Methanococcus maripaludis rps28e, Small ribosomal subunit protein eS28

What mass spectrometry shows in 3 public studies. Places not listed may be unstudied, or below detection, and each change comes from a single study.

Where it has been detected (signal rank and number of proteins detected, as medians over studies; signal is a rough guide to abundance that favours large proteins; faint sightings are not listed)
• cultured cells (Methanococcus maripaludis with Desulfovibrio vulgaris)  #84 of 3000 (1 study)
• cultured cells  #290 of 730 (3 studies, 13 to 330)

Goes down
• HR2 coculture sample 1000 vs ancestral coculture — syntrophic coculture of Methanococcus maripaludis and Desulfovibrio vulgaris — 1.6× (n=5)